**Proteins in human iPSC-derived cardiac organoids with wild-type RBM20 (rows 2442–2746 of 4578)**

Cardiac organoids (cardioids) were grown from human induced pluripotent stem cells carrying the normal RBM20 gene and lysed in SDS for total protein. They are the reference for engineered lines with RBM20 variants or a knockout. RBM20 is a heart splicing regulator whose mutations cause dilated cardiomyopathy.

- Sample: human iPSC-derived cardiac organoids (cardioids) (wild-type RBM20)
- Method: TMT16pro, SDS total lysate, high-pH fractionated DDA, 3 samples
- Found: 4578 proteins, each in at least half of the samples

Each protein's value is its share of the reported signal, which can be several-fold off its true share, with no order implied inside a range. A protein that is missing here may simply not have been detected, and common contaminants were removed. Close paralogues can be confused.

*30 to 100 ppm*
- ABCB6, ATP-binding cassette sub-family B member 6
- ABHD16A, Phosphatidylserine lipase ABHD16A
- ABI1, Abl interactor 1
- ADAMTS15, A disintegrin and metalloproteinase with thrombospondin motifs 15
- ADAMTS3, A disintegrin and metalloproteinase with thrombospondin motifs 3
- ADAMTS7, A disintegrin and metalloproteinase with thrombospondin motifs 7
- ADAMTSL4, ADAMTS-like protein 4
- ADK, Adenosine kinase
- AGAP3, Arf-GAP with GTPase, ANK repeat and PH domain-containing protein 3
- AGPAT1, 1-acyl-sn-glycerol-3-phosphate acyltransferase alpha
- AIMP2, Aminoacyl tRNA synthase complex-interacting multifunctional protein 2
- AKAP17A, A-kinase anchor protein 17A
- AKAP8L, A-kinase anchor protein 8-like
- ANAPC7, Anaphase-promoting complex subunit 7
- ANGPT1, Angiopoietin-1
- ANKFY1, Rabankyrin-5
- ARFGAP3, ADP-ribosylation factor GTPase-activating protein 3
- ARMCX3, Armadillo repeat-containing X-linked protein 3
- ARRB1, Beta-arrestin-1
- ASCC3, Activating signal cointegrator 1 complex subunit 3
- ATP1B2, Sodium/potassium-transporting ATPase subunit beta-2
- ATP2A3, Sarcoplasmic/endoplasmic reticulum calcium ATPase 3
- ATP6V1E1, V-type proton ATPase subunit E 1
- B3GALT6, Beta-1,3-galactosyltransferase 6
- BAG3, BAG family molecular chaperone regulator 3
- BANF1, Barrier-to-autointegration factor
- BCAT2, Branched-chain-amino-acid aminotransferase, mitochondrial
- BICD2, Protein bicaudal D homolog 2
- BLVRA, Biliverdin reductase A
- BMP5, Bone morphogenetic protein 5
- C1QBP, Complement component 1 Q subcomponent-binding protein, mitochondrial
- CBFB, Core-binding factor subunit beta
- CC2D1B, Coiled-coil and C2 domain-containing protein 1B
- CCDC6, Coiled-coil domain-containing protein 6
- CCDC8, Coiled-coil domain-containing protein 8
- CCDC9, Coiled-coil domain-containing protein 9
- CCDC90B, Coiled-coil domain-containing protein 90B, mitochondrial
- CCN1, CCN family member 1
- CD34, Hematopoietic progenitor cell antigen CD34
- CD36, Platelet glycoprotein 4
- CD63, CD63 antigen
- CD9, CD9 antigen
- CENPC, Centromere protein C
- CHD1, Chromodomain-helicase-DNA-binding protein 1
- CHKB, Choline/ethanolamine kinase
- CHMP6, Charged multivesicular body protein 6
- CHMP7, Charged multivesicular body protein 7
- CLPTM1, Putative lipid scramblase CLPTM1
- CMTM3, CKLF-like MARVEL transmembrane domain-containing protein 3
- CNN3, Calponin-3
- CNNM3, Metal transporter CNNM3
- CNTN4, Contactin-4
- CNTN5, Contactin-5
- COG1, Conserved oligomeric Golgi complex subunit 1
- COG5, Conserved oligomeric Golgi complex subunit 5
- COL4A6, Collagen alpha-6(IV) chain
- COLEC10, Collectin-10
- COPS7A, COP9 signalosome complex subunit 7a
- COX15, Heme A synthase COX15
- COX5A, Cytochrome c oxidase subunit 5A, mitochondrial
- CPNE2, Copine-2
- CPSF2, Cleavage and polyadenylation specificity factor subunit 2
- CRISPLD1, Cysteine-rich secretory protein LCCL domain-containing 1
- CRK, Adapter molecule crk
- CSRP3, Cysteine and glycine-rich protein 3
- CYP20A1, Cytochrome P450 20A1
- CYRIB, CYFIP-related Rac1 interactor B
- DAPK3, Death-associated protein kinase 3
- DCAKD, Dephospho-CoA kinase domain-containing protein
- DHX8, ATP-dependent RNA helicase DHX8
- DIMT1, Dimethyladenosine transferase
- DIS3, Exosome complex exonuclease RRP44
- DIS3L2, DIS3-like exonuclease 2
- DNAJC16, DnaJ homolog subfamily C member 16
- DNPH1, 5-hydroxymethyl-dUMP N-hydrolase
- DNTTIP1, Deoxynucleotidyltransferase terminal-interacting protein 1
- DOCK6, Dedicator of cytokinesis protein 6
- DPAGT1, UDP-N-acetylglucosamine--dolichyl-phosphate N-acetylglucosaminephosphotransferase
- DPP3, Dipeptidyl peptidase 3
- DRG1, Developmentally-regulated GTP-binding protein 1
- EARS2, Nondiscriminating glutamyl-tRNA synthetase EARS2, mitochondrial
- EDF1, Endothelial differentiation-related factor 1
- EFCAB14, EF-hand calcium-binding domain-containing protein 14
- EFHD2, EF-hand domain-containing protein D2
- EFNB1, Ephrin-B1
- EIF4H, Eukaryotic translation initiation factor 4H
- ENAH, Protein enabled homolog
- EPHB4, Ephrin type-B receptor 4
- ESM1, Endothelial cell-specific molecule 1
- EXOSC10, Exosome complex component 10
- EXOSC5, Exosome complex component RRP46
- EXOSC7, Exosome complex component RRP42
- FAHD1, Oxaloacetate tautomerase FAHD1, mitochondrial
- FAM114A2, Protein FAM114A2
- FAM20B, Glycosaminoglycan xylosylkinase
- FBXW11, F-box/WD repeat-containing protein 11
- FDFT1, Squalene synthase
- FHIP2A, FHF complex subunit HOOK interacting protein 2A
- FKBP2, Peptidyl-prolyl cis-trans isomerase FKBP2
- FMNL2, Formin-like protein 2
- GADD45GIP1, Large ribosomal subunit protein mL64
- GET1, Guided entry of tail-anchored proteins factor 1
- GET4, Golgi to ER traffic protein 4 homolog
- GIT2, ARF GTPase-activating protein GIT2
- GLB1, Beta-galactosidase
- GNL1, Guanine nucleotide-binding protein-like 1
- GNPAT, Dihydroxyacetone phosphate acyltransferase
- GPD1L, Glycerol-3-phosphate dehydrogenase 1-like protein
- GRWD1, Glutamate-rich WD repeat-containing protein 1
- GSS, Glutathione synthetase
- GTPBP6, Putative GTP-binding protein 6
- GUCY1B1, Guanylate cyclase soluble subunit beta-1
- H2BK1, Histone H2B type 2-K1
- HACD2, Very-long-chain (3R)-3-hydroxyacyl-CoA dehydratase 2
- HDHD5, Haloacid dehalogenase-like hydrolase domain-containing 5
- HERC4, Probable E3 ubiquitin-protein ligase HERC4
- HEXA, Beta-hexosaminidase subunit alpha
- HMGN5, High mobility group nucleosome-binding domain-containing protein 5
- HSPA12B, Heat shock 70 kDa protein 12B
- HSPA14, Heat shock 70 kDa protein 14
- ING4, Inhibitor of growth protein 4
- INSR, Insulin receptor
- INTS3, Integrator complex subunit 3
- ITGA8, Integrin alpha-8
- ITPR3, Inositol 1,4,5-trisphosphate-gated calcium channel ITPR3
- ITPRIP, Inositol 1,4,5-trisphosphate receptor-interacting protein
- KIAA0319L, Dyslexia-associated protein KIAA0319-like protein
- KPNA2, Importin subunit alpha-1
- LEO1, RNA polymerase-associated protein LEO1
- LLGL1, Lethal(2) giant larvae protein homolog 1
- LPCAT1, Lysophosphatidylcholine acyltransferase 1
- LPCAT3, Lysophospholipid acyltransferase 5
- LSM14A, Protein LSM14 homolog A
- LUC7L, Putative RNA-binding protein Luc7-like 1
- LZTFL1, Leucine zipper transcription factor-like protein 1
- MAN2A1, Alpha-mannosidase 2
- MAPK7, Mitogen-activated protein kinase 7
- MBD1, Methyl-CpG-binding domain protein 1
- METAP2, Methionine aminopeptidase 2
- MFSD10, Major facilitator superfamily domain-containing protein 10
- MICAL3, [F-actin]-monooxygenase MICAL3
- MIPEP, Mitochondrial intermediate peptidase
- MMP2, 72 kDa type IV collagenase
- MPDU1, Mannose-P-dolichol utilization defect 1 protein
- MPG, DNA-3-methyladenine glycosylase
- MRPL13, Large ribosomal subunit protein uL13m
- MRPL16, Large ribosomal subunit protein uL16m
- MRPL21, Large ribosomal subunit protein bL21m
- MRPL4, Large ribosomal subunit protein uL4m
- MRPL48, Large ribosomal subunit protein mL48
- MRPL9, Large ribosomal subunit protein bL9m
- MRPS31, Small ribosomal subunit protein mS31
- MTARC1, Mitochondrial amidoxime-reducing component 1
- MTNAP1, Mitochondrial nucleoid-associated protein 1
- NAA15, N-alpha-acetyltransferase 15, NatA auxiliary subunit
- NADK2, NAD kinase 2, mitochondrial
- NAMPT, Nicotinamide phosphoribosyltransferase
- NCK1, SH2/SH3 adapter protein NCK1
- NDUFA8, NADH dehydrogenase [ubiquinone] 1 alpha subcomplex subunit 8
- NEMF, Ribosome quality control complex subunit NEMF
- NFXL1, NF-X1-type zinc finger protein NFXL1
- NHERF2, Na(+)/H(+) exchange regulatory cofactor NHE-RF2
- NME3, Nucleoside diphosphate kinase 3
- NOC3L, Nucleolar complex protein 3 homolog
- NOC4L, Nucleolar complex protein 4 homolog
- NOP14, Nucleolar protein 14
- NOTCH2, Neurogenic locus notch homolog protein 2
- NR2F1, COUP transcription factor 1
- NRM, Nurim
- NUDCD3, NudC domain-containing protein 3
- NUP54, Nucleoporin p54
- NXT2, NTF2-related export protein 2
- OGA, Protein O-GlcNAcase
- OSBPL11, Oxysterol-binding protein-related protein 11
- PAF1, RNA polymerase II-associated factor 1 homolog
- PAPOLA, Poly(A) polymerase alpha
- PAPSS1, Bifunctional 3'-phosphoadenosine 5'-phosphosulfate synthase 1
- PAPSS2, Bifunctional 3'-phosphoadenosine 5'-phosphosulfate synthase 2
- PCID2, PCI domain-containing protein 2
- PCM1, Pericentriolar material 1 protein
- PCYT2, Ethanolamine-phosphate cytidylyltransferase
- PDPK1, 3-phosphoinositide-dependent protein kinase 1
- PFAS, Phosphoribosylformylglycinamidine synthase
- PHF14, PHD finger protein 14
- PIK3R1, Phosphatidylinositol 3-kinase regulatory subunit alpha
- PIP4K2C, Phosphatidylinositol 5-phosphate 4-kinase type-2 gamma
- PLCG1, 1-phosphatidylinositol 4,5-bisphosphate phosphodiesterase gamma-1
- PLSCR1, Phospholipid scramblase 1
- PLTP, Phospholipid transfer protein
- POLR1A, DNA-directed RNA polymerase I subunit RPA1
- POLR1B, DNA-directed RNA polymerase I subunit RPA2
- PPA1, Inorganic pyrophosphatase
- PPIF, Peptidyl-prolyl cis-trans isomerase F, mitochondrial
- PPM1G, Protein phosphatase 1G
- PPP4R1, Serine/threonine-protein phosphatase 4 regulatory subunit 1
- PPP6R3, Serine/threonine-protein phosphatase 6 regulatory subunit 3
- PQBP1, Polyglutamine-binding protein 1
- PRDX5, Peroxiredoxin-5, mitochondrial
- PRPF38A, Pre-mRNA-splicing factor 38A
- PRPF39, Pre-mRNA-processing factor 39
- PRPF4, U4/U6 small nuclear ribonucleoprotein Prp4
- PRUNE1, Exopolyphosphatase PRUNE1
- PSAP, Prosaposin
- PSMB2, Proteasome subunit beta type-2
- PSMB7, Proteasome subunit beta type-7
- PSMD10, 26S proteasome non-ATPase regulatory subunit 10
- PTBP2, Polypyrimidine tract-binding protein 2
- PTGR3, Prostaglandin reductase 3
- PTPRA, Receptor-type tyrosine-protein phosphatase alpha
- RAB1B, Ras-related protein Rab-1B
- RAB22A, Ras-related protein Rab-22A
- RAB33B, Ras-related protein Rab-33B
- RAB5A, Ras-related protein Rab-5A
- RABGEF1, Rab5 GDP/GTP exchange factor
- RAP2B, Ras-related protein Rap-2b
- RBBP5, Retinoblastoma-binding protein 5
- RBM12, RNA-binding protein 12
- RETSAT, All-trans-retinol 13,14-reductase
- RMDN1, Regulator of microtubule dynamics protein 1
- RNPEP, Aminopeptidase B
- ROBO1, Roundabout homolog 1
- RPS15, Small ribosomal subunit protein uS19
- RSBN1, Lysine-specific demethylase 9
- S100A11, Protein S100-A11
- SAR1A, Small COPII coat GTPase SAR1A
- SCAF4, SR-related and CTD-associated factor 4
- SCIN, Scinderin
- SCPEP1, Retinoid-inducible serine carboxypeptidase
- SDAD1, Protein SDA1 homolog
- SDC2, Syndecan-2
- SEPTIN6, Septin-6
- SETDB1, Histone-lysine N-methyltransferase SETDB1
- SFRP5, Secreted frizzled-related protein 5
- SIRPA, Tyrosine-protein phosphatase non-receptor type substrate 1
- SLC17A5, Sialin
- SLC25A21, Mitochondrial 2-oxodicarboxylate carrier
- SLC25A23, Mitochondrial adenyl nucleotide antiporter SLC25A23
- SLC33A1, Acetyl-coenzyme A transporter 1
- SLC44A1, Choline transporter-like protein 1
- SMC4, Structural maintenance of chromosomes protein 4
- SNRPB2, U2 small nuclear ribonucleoprotein B''
- SNX27, Sorting nexin-27
- SNX4, Sorting nexin-4
- SORL1, Sortilin-related receptor
- SPOUT1, 28S rRNA (uridine-N(3))-methyltransferase
- SQLE, Squalene monooxygenase
- SRPK2, SRSF protein kinase 2
- SRSF9, Serine/arginine-rich splicing factor 9
- ST3GAL1, CMP-N-acetylneuraminate-beta-galactosamide-alpha-2,3-sialyltransferase 1
- STBD1, Starch-binding domain-containing protein 1
- STX18, Syntaxin-18
- STX2, Syntaxin-2
- SULT1E1, Sulfotransferase 1E1
- SYNM, Synemin
- TASOR, Protein TASOR
- TBC1D17, TBC1 domain family member 17
- TBC1D24, TBC1 domain family member 24
- TBC1D4, TBC1 domain family member 4
- TBC1D5, TBC1 domain family member 5
- TBCC, Tubulin-specific chaperone C
- TBCE, Tubulin-specific chaperone E
- TCF20, Transcription factor 20
- TIMM22, Mitochondrial import inner membrane translocase subunit Tim22
- TIMP2, Metalloproteinase inhibitor 2
- TIMP3, Metalloproteinase inhibitor 3
- TMA7, Translation machinery-associated protein 7
- TMEM131, Transmembrane protein 131
- TMEM33, Transmembrane protein 33
- TMEM87B, Transmembrane protein 87B
- TNS1, Tensin-1
- TOMM40L, Mitochondrial import receptor subunit TOM40B
- TRAPPC5, Trafficking protein particle complex subunit 5
- TRIM5, Tripartite motif-containing protein 5
- TRIM55, Tripartite motif-containing protein 55
- TRRAP, Transformation/transcription domain-associated protein
- TSG101, Tumor susceptibility gene 101 protein
- TSPAN13, Tetraspanin-13
- TUBB4B, Tubulin beta-4B chain
- TWF2, Twinfilin-2
- UBLCP1, Ubiquitin-like domain-containing CTD phosphatase 1
- UBXN4, UBX domain-containing protein 4
- UHRF1, E3 ubiquitin-protein ligase UHRF1
- UTP3, Something about silencing protein 10
- VAMP3, Vesicle-associated membrane protein 3
- VAPB, Vesicle-associated membrane protein-associated protein B/C
- VLDLR, Very low-density lipoprotein receptor
- VPS11, Vacuolar protein sorting-associated protein 11 homolog
- VPS13A, Intermembrane lipid transfer protein VPS13A
- VPS33B, Vacuolar protein sorting-associated protein 33B
- VPS35L, VPS35 endosomal protein-sorting factor-like
- WASHC5, WASH complex subunit 5
- WDR11, WD repeat-containing protein 11
- WDR46, WD repeat-containing protein 46
- WDR5, WD repeat-containing protein 5
- YIPF3, Protein YIPF3
- YIPF4, Protein YIPF4
- YTHDF2, YTH domain-containing family protein 2
- ZC3H13, Zinc finger CCCH domain-containing protein 13
- ZC3H15, Zinc finger CCCH domain-containing protein 15
- ZC3HAV1, Zinc finger CCCH-type antiviral protein 1
- ZDHHC17, Palmitoyltransferase ZDHHC17
- ZMYM2, Zinc finger MYM-type protein 2
- ZMYM3, Zinc finger MYM-type protein 3
- ZMYM4, Zinc finger MYM-type protein 4
- ZZEF1, Zinc finger ZZ-type and EF-hand domain-containing protein 1